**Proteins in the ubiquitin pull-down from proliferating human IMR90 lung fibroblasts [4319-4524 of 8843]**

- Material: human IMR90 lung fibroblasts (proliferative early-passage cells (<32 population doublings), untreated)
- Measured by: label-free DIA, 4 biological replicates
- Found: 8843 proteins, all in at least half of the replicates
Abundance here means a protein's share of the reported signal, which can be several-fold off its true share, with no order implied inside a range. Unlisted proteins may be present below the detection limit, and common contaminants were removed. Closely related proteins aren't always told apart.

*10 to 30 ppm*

| gene name | accession | description |
| --- | --- | --- |
| ABLIM1 | O14639 | Actin-binding LIM protein 1 |
| ACVR1B | P36896 | Activin receptor type-1B |
| AKAP9 | Q99996 | A-kinase anchor protein 9 |
| ALDH1L1 | O75891 | Cytosolic 10-formyltetrahydrofolate dehydrogenase |
| AMDHD2 | Q9Y303 | N-acetylglucosamine-6-phosphate deacetylase |
| AP4M1 | O00189 | AP-4 complex subunit mu-1 |
| APBB1 | O00213 | Amyloid beta precursor protein binding family B member 1 |
| AQR | O60306 | RNA helicase aquarius |
| ATF7 | P17544 | Cyclic AMP-dependent transcription factor ATF-7 |
| ATG16L1 | Q676U5 | Autophagy-related protein 16-1 |
| ATG9A | Q7Z3C6 | Autophagy-related protein 9A |
| ATL1 | Q8WXF7 | Atlastin-1 |
| ATP10D | Q9P241 | Phospholipid-transporting ATPase VD |
| BCR | P11274 | Breakpoint cluster region protein |
| C2orf76 | Q3KRA6 | UPF0538 protein C2orf76 |
| CAMKK1 | Q8N5S9 | Calcium/calmodulin-dependent protein kinase kinase 1 |
| CC2D1B | Q5T0F9 | Coiled-coil and C2 domain-containing protein 1B |
| CCDC186 | Q7Z3E2 | Coiled-coil domain-containing protein 186 |
| CD46 | P15529 | Membrane cofactor protein |
| CDC34 | P49427 | Ubiquitin-conjugating enzyme E2 R1 |
| CDC42EP4 | Q9H3Q1 | Cdc42 effector protein 4 |
| CDK12 | Q9NYV4 | Cyclin-dependent kinase 12 |
| CDK9 | P50750 | Cyclin-dependent kinase 9 |
| CDT1 | Q9H211 | DNA replication factor Cdt1 |
| CENPV | Q7Z7K6 | Centromere protein V |
| CERT1 | Q9Y5P4 | Ceramide transfer protein |
| CHRAC1 | Q9NRG0 | Chromatin accessibility complex protein 1 |
| CIAO2B | Q9Y3D0 | Cytosolic iron-sulfur assembly component 2B |
| CISD1 | Q9NZ45 | CDGSH iron-sulfur domain-containing protein 1 |
| CLN5 | O75503 | Bis(monoacylglycero)phosphate synthase CLN5 |
| COASY | Q13057 | Bifunctional coenzyme A synthase |
| COMMD3 | H0Y4E5 | COMM domain-containing protein 3 |
| CTU1 | Q7Z7A3 | Cytoplasmic tRNA 2-thiolation protein 1 |
| DAPK3 | O43293 | Death-associated protein kinase 3 |
| DBT | P11182 | Lipoamide acyltransferase component of branched-chain alpha-keto acid dehydrogenase complex, mitochondrial |
| DCAF16 | Q9NXF7 | DDB1- and CUL4-associated factor 16 |
| DDX10 | Q13206 | Probable ATP-dependent RNA helicase DDX10 |
| DNAAF2 | Q9NVR5 | Protein kintoun |
| DNAAF5 | Q86Y56 | Dynein axonemal assembly factor 5 |
| DNAJB2 | P25686 | DnaJ homolog subfamily B member 2 |
| DNAJC21 | Q5F1R6 | DnaJ homolog subfamily C member 21 |
| DPM3 | Q9P2X0 | Dolichol-phosphate mannosyltransferase subunit 3 |
| EDC3 | Q96F86 | Enhancer of mRNA-decapping protein 3 |
| EHMT2 | Q96KQ7 | Histone-lysine N-methyltransferase EHMT2 |
| ELF2 | Q15723 | ETS-related transcription factor Elf-2 |
| EPS8L2 | Q9H6S3 | Epidermal growth factor receptor kinase substrate 8-like protein 2 |
| ERCC1 | P07992 | DNA excision repair protein ERCC-1 |
| FAM120B | A0A0D9SEJ5 | Constitutive coactivator of peroxisome proliferator-activated receptor gamma |
| FEZ2 | Q9UHY8 | Fasciculation and elongation protein zeta-2 |
| FIBP | O43427 | Acidic fibroblast growth factor intracellular-binding protein |
| FOXC2 | Q99958 | Forkhead box protein C2 |
| FRYL | O94915 | Protein furry homolog-like |
| FZD2 | Q14332 | Frizzled-2 |
| GAA | P10253 | Lysosomal alpha-glucosidase |
| GLIPR2 | Q9H4G4 | Golgi-associated plant pathogenesis-related protein 1 |
| GOLM2 | Q6P4E1 | Protein GOLM2 |
| GOSR1 | O95249 | Golgi SNAP receptor complex member 1 |
| GPN1 | Q9HCN4 | GPN-loop GTPase 1 |
| GPRC5A | Q8NFJ5 | Retinoic acid-induced protein 3 |
| GPRIN1 | Q7Z2K8 | G protein-regulated inducer of neurite outgrowth 1 |
| GSTM4 | Q03013 | Glutathione S-transferase Mu 4 |
| GTF2B | Q00403 | Transcription initiation factor IIB |
| GTF2E2 | P29084 | Transcription initiation factor IIE subunit beta |
| GTF3C2 | Q8WUA4 | General transcription factor 3C polypeptide 2 |
| IFT27 | Q9BW83 | Intraflagellar transport protein 27 homolog |
| IFT80 | Q9P2H3 | Intraflagellar transport protein 80 homolog |
| INPP1 | P49441 | Inositol polyphosphate 1-phosphatase |
| INTS14 | Q96SY0 | Integrator complex subunit 14 |
| IRAK4 | Q9NWZ3 | Interleukin-1 receptor-associated kinase 4 |
| IRS1 | P35568 | Insulin receptor substrate 1 |
| ITPRIP | Q8IWB1 | Inositol 1,4,5-trisphosphate receptor-interacting protein |
| KCNH2 | Q12809 | Voltage-gated inwardly rectifying potassium channel KCNH2 |
| KIF13B | Q9NQT8 | Kinesin-like protein KIF13B |
| KIF22 | Q14807 | Kinesin-like protein KIF22 |
| KIF3A | Q9Y496 | Kinesin-like protein KIF3A |
| LAMA4 | Q16363 | Laminin subunit alpha-4 |
| LDAH | Q9H6V9 | Lipid droplet-associated hydrolase |
| LGALS8 | O00214 | Galectin-8 |
| LRRC8C | Q8TDW0 | Volume-regulated anion channel subunit LRRC8C |
| LSM14B | Q9BX40 | Protein LSM14 homolog B |
| LYPLAL1 | Q5VWZ2 | Lysophospholipase-like protein 1 |
| MAN1B1 | Q9UKM7 | Endoplasmic reticulum mannosyl-oligosaccharide 1,2-alpha-mannosidase |
| MANBAL | Q9NQG1 | Protein MANBAL |
| MED20 | Q9H944 | Mediator of RNA polymerase II transcription subunit 20 |
| MED30 | Q96HR3 | Mediator of RNA polymerase II transcription subunit 30 |
| METTL5 | Q9NRN9 | rRNA N(6)-adenosine-methyltransferase METTL5 |
| MFSD10 | Q14728 | Major facilitator superfamily domain-containing protein 10 |
| MINDY3 | Q9H8M7 | Ubiquitin carboxyl-terminal hydrolase MINDY-3 |
| MLH1 | P40692 | DNA mismatch repair protein Mlh1 |
| MLST8 | Q9BVC4 | Target of rapamycin complex subunit LST8 |
| MOCS2 | O96007 | Molybdopterin synthase catalytic subunit |
| MPHOSPH10 | O00566 | U3 small nucleolar ribonucleoprotein protein MPP10 |
| MRPL30 | Q8TCC3 | Large ribosomal subunit protein uL30m |
| MRPL33 | O75394 | Large ribosomal subunit protein bL33m |
| MRPS11 | P82912 | Small ribosomal subunit protein uS11m |
| MRPS5 | P82675 | Small ribosomal subunit protein uS5m |
| MRTFA | A0A494BZX7 | Myocardin related transcription factor A |
| MTPAP | Q9NVV4 | Poly(A) RNA polymerase, mitochondrial |
| MVK | Q03426 | Mevalonate kinase |
| NAA20 | P61599 | N-alpha-acetyltransferase 20 |
| NACAD | O15069 | NAC-alpha domain-containing protein 1 |
| NDFIP2 | Q9NV92 | NEDD4 family-interacting protein 2 |
| NDUFA7 | O95182 | NADH dehydrogenase [ubiquinone] 1 alpha subcomplex subunit 7 |
| NF2 | P35240 | Merlin |
| NHERF1 | O14745 | Na(+)/H(+) exchange regulatory cofactor NHE-RF1 |
| NKRF | A0A8I5KX72 | NF-kappa-B-repressing factor |
| NOP14 | P78316 | Nucleolar protein 14 |
| NR2C2AP | Q86WQ0 | Nuclear receptor 2C2-associated protein |
| NSMCE4A | Q9NXX6 | Non-structural maintenance of chromosomes element 4 homolog A |
| NSRP1 | Q9H0G5 | Nuclear speckle splicing regulatory protein 1 |
| NT5C | Q8TCD5 | 5'(3')-deoxyribonucleotidase, cytosolic type |
| NTPCR | Q9BSD7 | Cancer-related nucleoside-triphosphatase |
| NUDT15 | Q9NV35 | Nucleotide triphosphate diphosphatase NUDT15 |
| NUDT2 | P50583 | Bis(5'-nucleosyl)-tetraphosphatase [asymmetrical] |
| NUDT4 | Q9NZJ9 | Diphosphoinositol polyphosphate phosphohydrolase 2 |
| OCC1 | Q8TAD7 | Overexpressed in colon carcinoma 1 protein |
| PAXX | Q9BUH6 | Protein PAXX |
| PCYOX1L | Q8NBM8 | Prenylcysteine oxidase 1-like |
| PHF2 | O75151 | Lysine-specific demethylase PHF2 |
| PHLDA3 | Q9Y5J5 | Pleckstrin homology-like domain family A member 3 |
| PIAS3 | Q9Y6X2 | E3 SUMO-protein ligase PIAS3 |
| PIP4K2C | Q8TBX8 | Phosphatidylinositol 5-phosphate 4-kinase type-2 gamma |
| PIP5K1A | Q99755 | Phosphatidylinositol 4-phosphate 5-kinase type-1 alpha |
| PLA2G7 | Q13093 | Platelet-activating factor acetylhydrolase |
| PLEKHG2 | Q9H7P9 | Pleckstrin homology domain-containing family G member 2 |
| PLEKHO2 | Q8TD55 | Pleckstrin homology domain-containing family O member 2 |
| PLXNA1 | Q9UIW2 | Plexin-A1 |
| PPP3R1 | P63098 | Calcineurin subunit B type 1 |
| PPP4R3A | Q6IN85 | Serine/threonine-protein phosphatase 4 regulatory subunit 3A |
| PPP6R1 | Q9UPN7 | Serine/threonine-protein phosphatase 6 regulatory subunit 1 |
| PRAMEF22 | A3QJZ6 | PRAME family member 22 |
| PRKG1 | Q13976 | cGMP-dependent protein kinase 1 |
| PTGFRN | Q9P2B2 | Prostaglandin F2 receptor negative regulator |
| PTRHD1 | Q6GMV3 | Putative peptidyl-tRNA hydrolase PTRHD1 |
| PTS | Q03393 | 6-pyruvoyl tetrahydrobiopterin synthase |
| PUDP | Q08623 | Pseudouridine-5'-phosphatase |
| PYM1 | Q9BRP8 | Partner of Y14 and mago |
| RAB43 | Q86YS6 | Ras-related protein Rab-43 |
| RBM15 | Q96T37 | RNA-binding protein 15 |
| RCOR3 | Q9P2K3 | REST corepressor 3 |
| RDH14 | Q9HBH5 | Retinol dehydrogenase 14 |
| RIPK2 | O43353 | Receptor-interacting serine/threonine-protein kinase 2 |
| RNF123 | Q5XPI4 | E3 ubiquitin-protein ligase RNF123 |
| RNF135 | Q8IUD6 | E3 ubiquitin-protein ligase RNF135 |
| RPS6KA1 | Q15418 | Ribosomal protein S6 kinase alpha-1 |
| RRP36 | Q96EU6 | Ribosomal RNA processing protein 36 homolog |
| RUSF1 | Q96GQ5 | RUS family member 1 |
| SAMD4B | Q5PRF9 | Protein Smaug homolog 2 |
| SAP30BP | Q9UHR5 | SAP30-binding protein |
| SEPTIN8 | Q92599 | Septin-8 |
| SERPINB7 | O75635 | Serpin B7 |
| SETMAR | Q53H47 | Histone-lysine N-methyltransferase SETMAR |
| SGPP1 | Q9BX95 | Sphingosine-1-phosphate phosphatase 1 |
| SH2D4A | Q9H788 | SH2 domain-containing protein 4A |
| SHCBP1 | Q8NEM2 | SHC SH2 domain-binding protein 1 |
| SLC25A17 | O43808 | Peroxisomal membrane protein PMP34 |
| SLC30A9 | Q6PML9 | Proton-coupled zinc antiporter SLC30A9, mitochondrial |
| SLC33A1 | O00400 | Acetyl-coenzyme A transporter 1 |
| SLC35A2 | P78381 | UDP-galactose translocator |
| SLC4A1AP | Q9BWU0 | Kanadaptin |
| SLC4A4 | Q9Y6R1 | Electrogenic sodium bicarbonate cotransporter 1 |
| SNAPIN | O95295 | SNARE-associated protein Snapin |
| SPAG5 | Q96R06 | Sperm-associated antigen 5 |
| SPG21 | Q9NZD8 | Maspardin |
| STC2 | O76061 | Stanniocalcin-2 |
| STEAP2 | Q8NFT2 | Metalloreductase STEAP2 |
| STX17 | P56962 | Syntaxin-17 |
| STX6 | O43752 | Syntaxin-6 |
| STXBP5 | Q5T5C0 | Syntaxin-binding protein 5 |
| SUGP2 | Q8IX01 | SURP and G-patch domain-containing protein 2 |
| SYDE1 | Q6ZW31 | Rho GTPase-activating protein SYDE1 |
| TANGO6 | Q9C0B7 | Transport and Golgi organization protein 6 homolog |
| TBC1D10B | Q4KMP7 | TBC1 domain family member 10B |
| TBC1D24 | Q9ULP9 | TBC1 domain family member 24 |
| TBC1D5 | Q92609 | TBC1 domain family member 5 |
| TELO2 | Q9Y4R8 | Telomere length regulation protein TEL2 homolog |
| TFB1M | Q8WVM0 | Dimethyladenosine transferase 1, mitochondrial |
| THG1L | Q9NWX6 | Probable tRNA(His) guanylyltransferase |
| TIMM23 | O14925 | Mitochondrial import inner membrane translocase subunit Tim23 |
| TIMM29 | Q9BSF4 | Mitochondrial import inner membrane translocase subunit Tim29 |
| TK2 | O00142 | Thymidine kinase 2, mitochondrial |
| TM7SF3 | Q9NS93 | Transmembrane 7 superfamily member 3 |
| TMCO3 | Q6UWJ1 | Transmembrane and coiled-coil domain-containing protein 3 |
| TMEM181 | Q9P2C4 | Transmembrane protein 181 |
| TMEM41B | Q5BJD5 | Transmembrane protein 41B |
| TPST1 | O60507 | Protein-tyrosine sulfotransferase 1 |
| TPST2 | O60704 | Protein-tyrosine sulfotransferase 2 |
| TRAF2 | Q12933 | TNF receptor-associated factor 2 |
| TRAPPC2L | H3BP13 | Trafficking protein particle complex subunit 2-like protein |
| TTC14 | Q96N46 | Tetratricopeptide repeat protein 14 |
| TTC28 | Q96AY4 | Tetratricopeptide repeat protein 28 |
| TTI2 | Q6NXR4 | TELO2-interacting protein 2 |
| TUBGCP3 | Q96CW5 | Gamma-tubulin complex component 3 |
| UBAP2 | Q5T6F2 | Ubiquitin-associated protein 2 |
| UBL3 | O95164 | Ubiquitin-like protein 3 |
| UEVLD | Q8IX04 | Ubiquitin-conjugating enzyme E2 variant 3 |
| ULBP2 | Q9BZM5 | UL16-binding protein 2 |
| USP11 | P51784 | Ubiquitin carboxyl-terminal hydrolase 11 |
| USP28 | Q96RU2 | Ubiquitin carboxyl-terminal hydrolase 28 |
| USP48 | Q86UV5 | Ubiquitin carboxyl-terminal hydrolase 48 |
| VAT1L | Q9HCJ6 | Synaptic vesicle membrane protein VAT-1 homolog-like |
| VPS13A | Q96RL7 | Intermembrane lipid transfer protein VPS13A |
| WDR4 | P57081 | tRNA (guanine-N(7)-)-methyltransferase non-catalytic subunit WDR4 |
| WDR7 | Q9Y4E6 | WD repeat-containing protein 7 |
| ZDHHC13 | Q8IUH4 | Palmitoyltransferase ZDHHC13 |
| ZZEF1 | O43149 | Zinc finger ZZ-type and EF-hand domain-containing protein 1 |